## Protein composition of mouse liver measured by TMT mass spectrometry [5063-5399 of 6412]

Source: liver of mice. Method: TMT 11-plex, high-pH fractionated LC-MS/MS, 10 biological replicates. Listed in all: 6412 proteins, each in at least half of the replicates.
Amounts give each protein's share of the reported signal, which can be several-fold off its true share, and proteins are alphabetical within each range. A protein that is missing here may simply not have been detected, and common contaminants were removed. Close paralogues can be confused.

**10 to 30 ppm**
{"Symbol": "0610009B22Rik", "Protein name": "MCG6979, isoform CRA_a"}
{"Symbol": "3110040N11Rik", "Protein name": "RIKEN cDNA 3110040N11, isoform CRA_d"}
{"Symbol": "Abhd2", "Protein name": "Monoacylglycerol lipase ABHD2"}
{"Symbol": "Abi3", "Protein name": "ABI gene family member 3"}
{"Symbol": "Adam17", "Protein name": "Disintegrin and metalloproteinase domain-containing protein 17"}
{"Symbol": "Adap2", "Protein name": "Uncharacterized protein"}
{"Symbol": "AK157302", "Protein name": "Iron-sulfur cluster assembly 1 homolog, mitochondrial"}
{"Symbol": "Akr1b10", "Protein name": "Aldo-keto reductase family 1, member B10 (aldose reductase)"}
{"Symbol": "Akr1c18", "Protein name": "Aldo-keto reductase family 1 member C18"}
{"Symbol": "Alg1", "Protein name": "Chitobiosyldiphosphodolichol beta-mannosyltransferase"}
{"Symbol": "Alkbh7", "Protein name": "Alpha-ketoglutarate-dependent dioxygenase alkB homolog 7, mitochondrial"}
{"Symbol": "Als", "Protein name": "Als splice variant 2"}
{"Symbol": "Anapc1", "Protein name": "Anaphase promoting complex subunit 1"}
{"Symbol": "Ankrd46", "Protein name": "Ankyrin repeat domain-containing protein 46"}
{"Symbol": "Antkmt", "Protein name": "Adenine nucleotide translocase lysine N-methyltransferase"}
{"Symbol": "Ap5z1", "Protein name": "AP-5 complex subunit zeta-1"}
{"Symbol": "Armh3", "Protein name": "Armadillo-like helical domain-containing protein 3"}
{"Symbol": "Atg12", "Protein name": "Ubiquitin-like protein ATG12"}
{"Symbol": "Atp2b2", "Protein name": "Calcium-transporting ATPase"}
{"Symbol": "Atp6ap1", "Protein name": "MFLJ00383 protein"}
{"Symbol": "Atp6v0a2", "Protein name": "V-type proton ATPase 116 kDa subunit a 2"}
{"Symbol": "Atpsckmt", "Protein name": "ATP synthase subunit C lysine N-methyltransferase"}
{"Symbol": "B4gat1", "Protein name": "Beta-1,4-glucuronyltransferase 1"}
{"Symbol": "Bad", "Protein name": "Bcl2-associated agonist of cell death"}
{"Symbol": "Bckdk", "Protein name": "Uncharacterized protein"}
{"Symbol": "Bicd2", "Protein name": "Protein bicaudal D homolog 2"}
{"Symbol": "Bnip3", "Protein name": "BCL2/adenovirus E1B 19 kDa protein-interacting protein 3"}
{"Symbol": "Bod1l", "Protein name": "Biorientation of chromosomes in cell division protein 1-like 1"}
{"Symbol": "Borcs5", "Protein name": "BLOC-1-related complex subunit 5"}
{"Symbol": "Btaf1", "Protein name": "TBP-associated factor 170"}
{"Symbol": "Bud23", "Protein name": "Uncharacterized protein"}
{"Symbol": "C1d", "Protein name": "Nuclear nucleic acid-binding protein C1D"}
{"Symbol": "C1galt1", "Protein name": "Glycoprotein-N-acetylgalactosamine 3-beta-galactosyltransferase 1"}
{"Symbol": "C1galt1c1", "Protein name": "C1GALT1-specific chaperone 1"}
{"Symbol": "C2", "Protein name": "Complement C2"}
{"Symbol": "Cactin", "Protein name": "Splicing factor Cactin"}
{"Symbol": "Cant1", "Protein name": "Soluble calcium-activated nucleotidase 1"}
{"Symbol": "Casp1", "Protein name": "Caspase-1"}
{"Symbol": "Cav1", "Protein name": "Caveolin-1"}
{"Symbol": "Ccdc137", "Protein name": "Coiled-coil domain-containing protein 137"}
{"Symbol": "Ccnh", "Protein name": "Cyclin-H"}
{"Symbol": "Cd9", "Protein name": "CD9 antigen"}
{"Symbol": "Cdc26", "Protein name": "Anaphase-promoting complex subunit CDC26"}
{"Symbol": "Cdk12", "Protein name": "Cyclin-dependent kinase 12"}
{"Symbol": "Cdk5rap1", "Protein name": "Mitochondrial tRNA methylthiotransferase CDK5RAP1"}
{"Symbol": "Cebpzos", "Protein name": "Protein CEBPZOS"}
{"Symbol": "Ces1b", "Protein name": "Carboxylic ester hydrolase"}
{"Symbol": "Cfap418", "Protein name": "Cilia- and flagella-associated protein 418"}
{"Symbol": "Chd1", "Protein name": "Chromodomain-helicase-DNA-binding protein 1"}
{"Symbol": "Chmp1b2", "Protein name": "Charged multivesicular body protein 1B2"}
{"Symbol": "Cir1", "Protein name": "Corepressor interacting with RBPJ 1"}
{"Symbol": "Clcn2", "Protein name": "Chloride channel protein 2"}
{"Symbol": "Clp1", "Protein name": "Polyribonucleotide 5'-hydroxyl-kinase Clp1"}
{"Symbol": "Cnnm3", "Protein name": "Metal transporter CNNM3"}
{"Symbol": "Cnot8", "Protein name": "CCR4-NOT transcription complex subunit 8"}
{"Symbol": "Cnpy4", "Protein name": "Protein canopy homolog 4"}
{"Symbol": "Col2a1", "Protein name": "Collagen alpha-1(II) chain"}
{"Symbol": "Cox14", "Protein name": "Cytochrome c oxidase assembly protein COX14"}
{"Symbol": "Cox20", "Protein name": "Cytochrome c oxidase assembly protein COX20, mitochondrial"}
{"Symbol": "Cradd", "Protein name": "Death domain-containing protein CRADD"}
{"Symbol": "Crbn", "Protein name": "Protein cereblon"}
{"Symbol": "Creb1", "Protein name": "cAMP response element binding protein"}
{"Symbol": "Cyb5d2", "Protein name": "Neuferricin"}
{"Symbol": "Cyb5r1", "Protein name": "NADH-cytochrome b5 reductase 1"}
{"Symbol": "Cybc1", "Protein name": "Cytochrome b-245 chaperone 1"}
{"Symbol": "Cyp2j6", "Protein name": "Cytochrome P450 2J6"}
{"Symbol": "Cyp4a12b", "Protein name": "cDNA fis, clone TRACH2008583,highly similar to CYTOCHROME P450 4A8 (EC 1.14.14.1)"}
{"Symbol": "D17Wsu92e", "Protein name": "Protein ILRUN"}
{"Symbol": "D3Ertd751e", "Protein name": "UPF0462 protein C4orf33 homolog"}
{"Symbol": "Dab2ip", "Protein name": "Uncharacterized protein"}
{"Symbol": "Dalrd3", "Protein name": "DALR anticodon-binding domain-containing protein 3"}
{"Symbol": "Ddx52", "Protein name": "Probable ATP-dependent RNA helicase DDX52"}
{"Symbol": "Dennd6a", "Protein name": "Protein DENND6A"}
{"Symbol": "Desi1", "Protein name": "Desumoylating isopeptidase 1"}
{"Symbol": "Desi2", "Protein name": "Deubiquitinase DESI2"}
{"Symbol": "Dgat1", "Protein name": "Diacylglycerol O-acyltransferase 1"}
{"Symbol": "Dhrsx", "Protein name": "Polyprenol dehydrogenase"}
{"Symbol": "Dhx35", "Protein name": "DEAH (Asp-Glu-Ala-His) box polypeptide 35"}
{"Symbol": "Dlg3", "Protein name": "Discs, large homolog 3 (Drosophila), isoform CRA_c"}
{"Symbol": "Dmxl1", "Protein name": "DmX-like protein 1"}
{"Symbol": "Dnajc15", "Protein name": "DnaJ homolog subfamily C member 15"}
{"Symbol": "Dnajc24", "Protein name": "DnaJ homolog subfamily C member 24"}
{"Symbol": "Dnmt1", "Protein name": "DNA (cytosine-5)-methyltransferase"}
{"Symbol": "Dopey1", "Protein name": "Protein dopey-1"}
{"Symbol": "Dpagt1", "Protein name": "UDP-N-acetylglucosamine--dolichyl-phosphate N-acetylglucosaminephosphotransferase"}
{"Symbol": "Dpep1", "Protein name": "Dipeptidase 1"}
{"Symbol": "Dph1", "Protein name": "2-(3-amino-3-carboxypropyl)histidine synthase subunit 1"}
{"Symbol": "Dus1l", "Protein name": "tRNA-dihydrouridine(16/17) synthase"}
{"Symbol": "Eed", "Protein name": "Polycomb protein EED"}
{"Symbol": "Eef1a2", "Protein name": "Elongation factor 1-alpha 2"}
{"Symbol": "Eif4ebp2", "Protein name": "Eukaryotic translation initiation factor 4E-binding protein 2"}
{"Symbol": "Eif4enif1", "Protein name": "Eukaryotic translation initiation factor 4E transporter"}
{"Symbol": "Enpp3", "Protein name": "Ectonucleotide pyrophosphatase/phosphodiesterase family member 3"}
{"Symbol": "Enpp5", "Protein name": "MKIAA4152 protein"}
{"Symbol": "Epb41l1", "Protein name": "Band 4.1-like protein 1"}
{"Symbol": "Esam", "Protein name": "Endothelial cell-specific adhesion molecule, isoform CRA_b"}
{"Symbol": "Etfbkmt", "Protein name": "Electron transfer flavoprotein beta subunit lysine methyltransferase"}
{"Symbol": "Exoc3l2", "Protein name": "Exocyst complex component 3-like 2"}
{"Symbol": "Faim", "Protein name": "Fas apoptotic inhibitory molecule 1"}
{"Symbol": "Fam20a", "Protein name": "Pseudokinase FAM20A"}
{"Symbol": "Fam25a", "Protein name": "Protein FAM25A"}
{"Symbol": "Fam8a1", "Protein name": "Family with sequence similarity 8, member A1"}
{"Symbol": "Fastkd1", "Protein name": "FAST kinase domain-containing protein 1, mitochondrial"}
{"Symbol": "Fbxo9", "Protein name": "F-box only protein 9"}
{"Symbol": "Fcer1g", "Protein name": "High affinity immunoglobulin epsilon receptor subunit gamma"}
{"Symbol": "Fchsd2", "Protein name": "F-BAR and double SH3 domains protein 2"}
{"Symbol": "Fkbpl", "Protein name": "FK506-binding protein-like"}
{"Symbol": "Fuca1", "Protein name": "Uncharacterized protein"}
{"Symbol": "Gfra1", "Protein name": "GDNF family receptor alpha"}
{"Symbol": "Ghitm", "Protein name": "Growth hormone-inducible transmembrane protein"}
{"Symbol": "Gimap9", "Protein name": "GTPase IMAP family member 9"}
{"Symbol": "Gipc1", "Protein name": "PDZ domain-containing protein GIPC1"}
{"Symbol": "Glmn", "Protein name": "Glomulin"}
{"Symbol": "Gls", "Protein name": "Glutaminase kidney isoform, mitochondrial"}
{"Symbol": "Glt1d1", "Protein name": "Glycosyltransferase 1 domain-containing protein 1"}
{"Symbol": "Gm4756", "Protein name": "Predicted gene 4756"}
{"Symbol": "Gpat3", "Protein name": "Glycerol-3-phosphate acyltransferase 3"}
{"Symbol": "Gpatch1", "Protein name": "G patch domain-containing protein 1"}
{"Symbol": "Grtp1", "Protein name": "Growth hormone-regulated TBC protein 1"}
{"Symbol": "Gtf2h4", "Protein name": "General transcription factor IIH subunit 4"}
{"Symbol": "H2afy", "Protein name": "Histone H2A"}
{"Symbol": "H2bc26", "Protein name": "Histone H2B type 3-B"}
{"Symbol": "Hdac3", "Protein name": "Histone deacetylase 3"}
{"Symbol": "Hemk2", "Protein name": "Methyltransferase HEMK2"}
{"Symbol": "Hjv", "Protein name": "Hemojuvelin"}
{"Symbol": "Hlcs", "Protein name": "Biotin--protein ligase"}
{"Symbol": "Hmgcr", "Protein name": "3-hydroxy-3-methylglutaryl-coenzyme A reductase"}
{"Symbol": "Hopx", "Protein name": "Homeodomain-only protein"}
{"Symbol": "Hspa12b", "Protein name": "Heat shock 70 kDa protein 12B"}
{"Symbol": "Ifnar2", "Protein name": "Interferon alpha/beta receptor 2"}
{"Symbol": "Igfbp2", "Protein name": "Insulin-like growth factor-binding protein 2"}
{"Symbol": "Igfbp4", "Protein name": "Insulin-like growth factor-binding protein 4"}
{"Symbol": "Igfbp7", "Protein name": "Insulin-like growth factor-binding protein 7"}
{"Symbol": "Ighmbp2", "Protein name": "DNA-binding protein SMUBP-2"}
{"Symbol": "Ighv1-82", "Protein name": "Immunoglobulin heavy variable 1-82"}
{"Symbol": "Il18", "Protein name": "Interleukin-18"}
{"Symbol": "Imp4", "Protein name": "U3 small nucleolar ribonucleoprotein protein IMP4"}
{"Symbol": "Inhbc", "Protein name": "Inhibin beta C chain"}
{"Symbol": "Ints11", "Protein name": "Integrator complex subunit 11"}
{"Symbol": "Ipo11", "Protein name": "Importin-11"}
{"Symbol": "Irf2bp2", "Protein name": "Interferon regulatory factor 2-binding protein 2"}
{"Symbol": "Itgal", "Protein name": "Integrin alpha-L"}
{"Symbol": "Jagn1", "Protein name": "Protein jagunal homolog 1"}
{"Symbol": "Kdm3b", "Protein name": "Lysine-specific demethylase 3B"}
{"Symbol": "Klhl25", "Protein name": "Kelch-like protein 25"}
{"Symbol": "Lama4", "Protein name": "Laminin subunit alpha-4"}
{"Symbol": "Lbp", "Protein name": "Lipopolysaccharide-binding protein"}
{"Symbol": "Lcp2", "Protein name": "Uncharacterized protein"}
{"Symbol": "Leng1", "Protein name": "Leukocyte receptor cluster member 1 homolog"}
{"Symbol": "Lipt2", "Protein name": "Octanoyl-[acyl-carrier-protein]:protein N-octanoyltransferase LIPT2, mitochondrial"}
{"Symbol": "Lpl", "Protein name": "Lipoprotein lipase"}
{"Symbol": "Lrg1", "Protein name": "Leucine-rich HEV glycoprotein"}
{"Symbol": "Lrrc3", "Protein name": "Leucine-rich repeat-containing protein 3"}
{"Symbol": "Lrrc41", "Protein name": "Leucine-rich repeat-containing protein 41"}
{"Symbol": "Lsp1", "Protein name": "Lymphocyte-specific protein 1"}
{"Symbol": "Ltv1", "Protein name": "Protein LTV1 homolog"}
{"Symbol": "Lurap1l", "Protein name": "Leucine rich adaptor protein 1-like"}
{"Symbol": "Lxn", "Protein name": "Latexin"}
{"Symbol": "Lztr1", "Protein name": "Leucine-zipper-like transcriptional regulator 1"}
{"Symbol": "Mbd3", "Protein name": "Methyl-CpG-binding domain protein 3"}
{"Symbol": "Mblac2", "Protein name": "Acyl-coenzyme A thioesterase MBLAC2"}
{"Symbol": "Mboat7", "Protein name": "Membrane-bound acylglycerophosphatidylinositol O-acyltransferase MBOAT7"}
{"Symbol": "Mcrip1", "Protein name": "Mapk-regulated corepressor-interacting protein 1"}
{"Symbol": "Med24", "Protein name": "Mediator of RNA polymerase II transcription subunit 24"}
{"Symbol": "Med8", "Protein name": "Mediator of RNA polymerase II transcription subunit 8"}
{"Symbol": "Mertk", "Protein name": "Tyrosine-protein kinase Mer"}
{"Symbol": "Mgat2", "Protein name": "Uncharacterized protein"}
{"Symbol": "Mib2", "Protein name": "E3 ubiquitin-protein ligase MIB2"}
{"Symbol": "Micall1", "Protein name": "MICAL-like protein 1"}
{"Symbol": "mKIAA0038", "Protein name": "MKIAA0038 protein"}
{"Symbol": "mKIAA0770", "Protein name": "MKIAA0770 protein"}
{"Symbol": "Mme", "Protein name": "Neprilysin"}
{"Symbol": "Mmrn2", "Protein name": "Multimerin-2"}
{"Symbol": "Mob3c", "Protein name": "Mobkl2c protein"}
{"Symbol": "Mrpl34", "Protein name": "Large ribosomal subunit protein bL34m"}
{"Symbol": "Mrpl54", "Protein name": "Large ribosomal subunit protein mL54"}
{"Symbol": "Mrps24", "Protein name": "Small ribosomal subunit protein uS3m"}
{"Symbol": "Msto1", "Protein name": "Protein misato homolog 1"}
{"Symbol": "Mto1", "Protein name": "Mitochondrial translation optimization 1 homolog (S. cerevisiae), isoform CRA_b"}
{"Symbol": "Mtrf1", "Protein name": "Uncharacterized protein"}
{"Symbol": "Mup5", "Protein name": "Major urinary protein 5"}
{"Symbol": "Myo10", "Protein name": "Unconventional myosin-X"}
{"Symbol": "Myo19", "Protein name": "Unconventional myosin-XIX"}
{"Symbol": "Nav2", "Protein name": "Neuron navigator 2"}
{"Symbol": "Ncdn", "Protein name": "Neurochondrin"}
{"Symbol": "Ncf2", "Protein name": "Neutrophil cytosol factor 2"}
{"Symbol": "Ncor2", "Protein name": "Nuclear receptor corepressor 2"}
{"Symbol": "ND2", "Protein name": "NADH-ubiquinone oxidoreductase chain 2"}
{"Symbol": "Nelfa", "Protein name": "Uncharacterized protein"}
{"Symbol": "Nelfcd", "Protein name": "Negative elongation factor D"}
{"Symbol": "Neo1", "Protein name": "Neogenin"}
{"Symbol": "Nkrf", "Protein name": "NF-kappa-B-repressing factor"}
{"Symbol": "Noc4l", "Protein name": "Nucleolar complex associated 4 homolog (S. cerevisiae)"}
{"Symbol": "Nr2f6", "Protein name": "Nuclear receptor subfamily 2 group F member 6"}
{"Symbol": "Nrp1", "Protein name": "Neuropilin-1"}
{"Symbol": "Nsa2", "Protein name": "Ribosome biogenesis protein NSA2 homolog"}
{"Symbol": "Nsun5", "Protein name": "28S rRNA (cytosine-C(5))-methyltransferase"}
{"Symbol": "Nt5m", "Protein name": "5'(3')-deoxyribonucleotidase, mitochondrial"}
{"Symbol": "Ostc", "Protein name": "Oligosaccharyltransferase complex subunit OSTC"}
{"Symbol": "Otud3", "Protein name": "OTU domain-containing protein 3"}
{"Symbol": "Oxct1", "Protein name": "Succinyl-CoA:3-ketoacid-coenzyme A transferase"}
{"Symbol": "Oxld1", "Protein name": "uncharacterized protein"}
{"Symbol": "P2rx4", "Protein name": "p2X purinoceptor"}
{"Symbol": "Pacs1", "Protein name": "Phosphofurin acidic cluster sorting protein 1"}
{"Symbol": "Pacs2", "Protein name": "Phosphofurin acidic cluster sorting protein 2"}
{"Symbol": "Pank2", "Protein name": "Pantothenate kinase 2, mitochondrial"}
{"Symbol": "Paox", "Protein name": "Peroxisomal N1-acetyl-spermine/spermidine"}
{"Symbol": "Papd5", "Protein name": "Non-canonical poly(A) RNA polymerase PAPD5"}
{"Symbol": "Pcf11", "Protein name": "Pre-mRNA cleavage complex 2 protein Pcf11"}
{"Symbol": "Pcif1", "Protein name": "mRNA (2'-O-methyladenosine-N(6)-)-methyltransferase"}
{"Symbol": "Pcm1", "Protein name": "Pericentriolar material 1 protein"}
{"Symbol": "Pcmtd2", "Protein name": "Protein-L-isoaspartate O-methyltransferase domain-containing protein 2"}
{"Symbol": "Pcnx2", "Protein name": "Pecanex-like protein 2"}
{"Symbol": "Pdzd11", "Protein name": "PDZ domain-containing protein 11"}
{"Symbol": "Peak1", "Protein name": "Inactive tyrosine-protein kinase PEAK1"}
{"Symbol": "Pex11g", "Protein name": "Peroxisomal membrane protein 11C"}
{"Symbol": "Pgpep1", "Protein name": "Pyroglutamyl-peptidase 1"}
{"Symbol": "Phax", "Protein name": "Phosphorylated adapter RNA export protein"}
{"Symbol": "Phf6", "Protein name": "PHD finger protein 6"}
{"Symbol": "Pias4", "Protein name": "Uncharacterized protein"}
{"Symbol": "Plgrkt", "Protein name": "Plasminogen receptor (KT)"}
{"Symbol": "Pls1", "Protein name": "Plastin-1"}
{"Symbol": "Polr1b", "Protein name": "DNA-directed RNA polymerase I subunit RPA2"}
{"Symbol": "Polr1d", "Protein name": "RNA polymerase 1-3, isoform CRA_a"}
{"Symbol": "Polr2d", "Protein name": "DNA-directed RNA polymerase II subunit RPB4"}
{"Symbol": "Ppbp", "Protein name": "Chemokine (C-X-C motif) ligand 7, isoform CRA_b"}
{"Symbol": "Ppil4", "Protein name": "Peptidyl-prolyl cis-trans isomerase-like 4"}
{"Symbol": "Ppm1l", "Protein name": "Protein phosphatase 1L"}
{"Symbol": "Ppp1r8", "Protein name": "Nuclear inhibitor of protein phosphatase 1"}
{"Symbol": "Prg2", "Protein name": "Bone marrow proteoglycan"}
{"Symbol": "Prg4", "Protein name": "Proteoglycan 4"}
{"Symbol": "Prkar2b", "Protein name": "cAMP-dependent protein kinase type II-beta regulatory subunit"}
{"Symbol": "Prkd3", "Protein name": "Serine/threonine-protein kinase"}
{"Symbol": "Prkrip1", "Protein name": "PRKR-interacting protein 1"}
{"Symbol": "Pros1", "Protein name": "Protein S (Alpha)"}
{"Symbol": "Prpf39", "Protein name": "Pre-mRNA-processing factor 39"}
{"Symbol": "Psmg3", "Protein name": "Proteasome assembly chaperone 3"}
{"Symbol": "Ptpn2", "Protein name": "Tyrosine-protein phosphatase non-receptor type 2"}
{"Symbol": "Ptpn3", "Protein name": "Tyrosine-protein phosphatase non-receptor type 3"}
{"Symbol": "Ptpra", "Protein name": "Receptor-type tyrosine-protein phosphatase alpha"}
{"Symbol": "Ptprg", "Protein name": "Receptor-type tyrosine-protein phosphatase gamma"}
{"Symbol": "Pts", "Protein name": "6-pyruvoyl tetrahydrobiopterin synthase"}
{"Symbol": "Pyroxd1", "Protein name": "Pyridine nucleotide-disulfide oxidoreductase domain-containing protein 1"}
{"Symbol": "Q61650", "Protein name": "Beta-globin"}
{"Symbol": "Q6PIU9", "Protein name": "Uncharacterized protein FLJ45252 homolog"}
{"Symbol": "Q7M084", "Protein name": "Kininogen, LMW"}
{"Symbol": "Q91WD4", "Protein name": "UPF0415 protein C7orf25 homolog"}
{"Symbol": "Q9CWB7", "Protein name": "Glutaredoxin-like protein C5orf63 homolog"}
{"Symbol": "Rab3ip", "Protein name": "RAB3A interacting protein, isoform CRA_b"}
{"Symbol": "Rab4a", "Protein name": "Ras-related protein Rab-4A"}
{"Symbol": "Rabac1", "Protein name": "Prenylated Rab acceptor protein 1"}
{"Symbol": "Rac2", "Protein name": "Ras-related C3 botulinum toxin substrate 2"}
{"Symbol": "Ralgapa2", "Protein name": "Ral GTPase-activating protein subunit alpha-2"}
{"Symbol": "Rfc2", "Protein name": "Uncharacterized protein"}
{"Symbol": "Rfx1", "Protein name": "MHC class II regulatory factor RFX1"}
{"Symbol": "Riox2", "Protein name": "Ribosomal oxygenase 2"}
{"Symbol": "Rnf125", "Protein name": "RNF125 protein"}
{"Symbol": "Rnf149", "Protein name": "E3 ubiquitin-protein ligase RNF149"}
{"Symbol": "Rogdi", "Protein name": "Protein rogdi homolog"}
{"Symbol": "Rpp38", "Protein name": "Ribonuclease P protein subunit p38"}
{"Symbol": "Rrp1b", "Protein name": "Ribosomal RNA processing protein 1 homolog B"}
{"Symbol": "Rsrc1", "Protein name": "Rsrc1 protein"}
{"Symbol": "Rtl1", "Protein name": "Retrotransposon-like 1"}
{"Symbol": "S100a8", "Protein name": "Protein S100"}
{"Symbol": "Scyl3", "Protein name": "Protein-associating with the carboxyl-terminal domain of ezrin"}
{"Symbol": "Sde2", "Protein name": "Splicing regulator SDE2"}
{"Symbol": "Sdf2", "Protein name": "Stromal cell-derived factor 2"}
{"Symbol": "Senp7", "Protein name": "Sentrin-specific protease 7"}
{"Symbol": "Septin6", "Protein name": "Septin-6"}
{"Symbol": "Sfr1", "Protein name": "Swi5-dependent recombination DNA repair protein 1 homolog"}
{"Symbol": "Sh3bp2", "Protein name": "SH3 domain-binding protein 2"}
{"Symbol": "Sigmar1", "Protein name": "Sigma non-opioid intracellular receptor 1"}
{"Symbol": "Sipa1l1", "Protein name": "Signal-induced proliferation-associated 1-like protein 1"}
{"Symbol": "Slc16a12", "Protein name": "Monocarboxylate transporter 12"}
{"Symbol": "Slc29a1", "Protein name": "Uncharacterized protein"}
{"Symbol": "Slc35a1", "Protein name": "CMP-sialic acid transporter"}
{"Symbol": "Slc6a6", "Protein name": "Sodium- and chloride-dependent taurine transporter"}
{"Symbol": "Slc7a6os", "Protein name": "Probable RNA polymerase II nuclear localization protein SLC7A6OS"}
{"Symbol": "Snx17", "Protein name": "Sorting nexin-17"}
{"Symbol": "Sort1", "Protein name": "Sortilin"}
{"Symbol": "Sp1", "Protein name": "Trans-acting transcription factor 1"}
{"Symbol": "Spag7", "Protein name": "Sperm-associated antigen 7"}
{"Symbol": "Spata5l1", "Protein name": "AAA+ ATPase domain-containing protein"}
{"Symbol": "Specc1l", "Protein name": "Cytospin-A"}
{"Symbol": "Src", "Protein name": "Proto-oncogene tyrosine-protein kinase Src"}
{"Symbol": "Srp54c", "Protein name": "Signal recognition particle 54 kDa protein"}
{"Symbol": "St3gal1", "Protein name": "CMP-N-acetylneuraminate-beta-galactosamide-alpha-2,3-sialyltransferase 1"}
{"Symbol": "Steep1", "Protein name": "STING ER exit protein"}
{"Symbol": "Stk11", "Protein name": "Serine/threonine-protein kinase STK11"}
{"Symbol": "Stk16", "Protein name": "Serine/threonine-protein kinase 16"}
{"Symbol": "Ston2", "Protein name": "Stonin-2"}
{"Symbol": "Stx6", "Protein name": "Uncharacterized protein"}
{"Symbol": "Sult2a5", "Protein name": "Sulfotransferase"}
{"Symbol": "Syvn1", "Protein name": "E3 ubiquitin-protein ligase synoviolin"}
{"Symbol": "Taf6", "Protein name": "Transcription initiation factor TFIID subunit 6"}
{"Symbol": "Tarbp2", "Protein name": "RISC-loading complex subunit TARBP2"}
{"Symbol": "Tasor", "Protein name": "Protein TASOR"}
{"Symbol": "Tbc1d23", "Protein name": "TBC1 domain family member 23"}
{"Symbol": "Telo2", "Protein name": "Telomere length regulation protein TEL2 homolog"}
{"Symbol": "Tfeb", "Protein name": "Transcription factor EB"}
{"Symbol": "Tigar", "Protein name": "9630033F20Rik protein"}
{"Symbol": "Timmdc1", "Protein name": "Complex I assembly factor TIMMDC1, mitochondrial"}
{"Symbol": "Tle5", "Protein name": "TLE family member 5"}
{"Symbol": "Tm7sf3", "Protein name": "Transmembrane 7 superfamily member 3"}
{"Symbol": "Tma7", "Protein name": "Coiled-coil domain containing 72"}
{"Symbol": "Tmem120a", "Protein name": "Transmembrane protein 120A"}
{"Symbol": "Tmem223", "Protein name": "Transmembrane protein 223"}
{"Symbol": "Tmem263", "Protein name": "Transmembrane protein 263"}
{"Symbol": "Tmem62", "Protein name": "Transmembrane protein 62"}
{"Symbol": "Tpcn1", "Protein name": "Two pore calcium channel protein 1"}
{"Symbol": "Tpd52l1", "Protein name": "Tpd52l1 protein"}
{"Symbol": "Trappc9", "Protein name": "Trafficking protein particle complex subunit 9"}
{"Symbol": "Trim3", "Protein name": "Tripartite motif-containing protein 3"}
{"Symbol": "Trim47", "Protein name": "E3 ubiquitin-protein ligase TRIM47"}
{"Symbol": "Tsr3", "Protein name": "18S rRNA aminocarboxypropyltransferase"}
{"Symbol": "Tubgcp2", "Protein name": "Gamma-tubulin complex component"}
{"Symbol": "Ube2e1", "Protein name": "Ubiquitin-conjugating enzyme E2 E1"}
{"Symbol": "Ube2q1", "Protein name": "Ubiquitin-conjugating enzyme E2 Q1"}
{"Symbol": "Ubl7", "Protein name": "Ubiquitin-like 7 (Bone marrow stromal cell-derived)"}
{"Symbol": "Ubp1", "Protein name": "Upstream-binding protein 1"}
{"Symbol": "Uhrf2", "Protein name": "E3 ubiquitin-protein ligase UHRF2"}
{"Symbol": "Upp1", "Protein name": "Uridine phosphorylase 1"}
{"Symbol": "Urb2", "Protein name": "URB2 ribosome biogenesis 2 homolog (S. cerevisiae)"}
{"Symbol": "Usf2", "Protein name": "Upstream stimulatory factor 2"}
{"Symbol": "Virma", "Protein name": "Protein virilizer homolog"}
{"Symbol": "Vkorc1l1", "Protein name": "Vitamin K epoxide reductase complex subunit 1-like protein 1"}
{"Symbol": "Vps37c", "Protein name": "Vacuolar protein sorting-associated protein 37C"}
{"Symbol": "Wdr41", "Protein name": "WD repeat-containing protein 41"}
{"Symbol": "Wdr77", "Protein name": "Methylosome protein WDR77"}
{"Symbol": "Wwp1", "Protein name": "E3 ubiquitin-protein ligase"}
{"Symbol": "Ythdf2", "Protein name": "YTH domain-containing family protein 2"}
{"Symbol": "Zc3hc1", "Protein name": "Uncharacterized protein"}
{"Symbol": "Zcchc11", "Protein name": "Terminal uridylyltransferase 4"}
{"Symbol": "Zfp148", "Protein name": "Zinc finger protein 148"}
{"Symbol": "Znf219", "Protein name": "Zinc finger protein 219"}
{"Symbol": "Znf277", "Protein name": "Zinc finger protein 277"}
{"Symbol": "Znrf2", "Protein name": "E3 ubiquitin-protein ligase ZNRF2"}